PA14_11830 Probable transcriptional regulator, Pseudomonas aeruginosa [A0A0H2ZFW7]

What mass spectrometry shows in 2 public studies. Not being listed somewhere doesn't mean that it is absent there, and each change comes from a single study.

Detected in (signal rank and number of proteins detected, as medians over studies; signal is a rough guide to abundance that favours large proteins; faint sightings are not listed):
cultured cells | #2300 of 3500 (2 studies, 1600 to 3000)

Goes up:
Pseudomonas aeruginosa UCBPP-PA14 cells in MOPS minimal medium; transition to carbon starvation (immediately after switch) vs 48 h nitrogen starvation: 2.9x (n=4)
Pseudomonas aeruginosa UCBPP-PA14 cells in MOPS minimal medium; 24 h carbon starvation (after nitrogen starvation) vs 48 h nitrogen starvation: 2.8x (n=4)
Pseudomonas aeruginosa UCBPP-PA14 cells in MOPS minimal medium; nutrient-replete growth vs 48 h nitrogen starvation: 2.2x (n=4)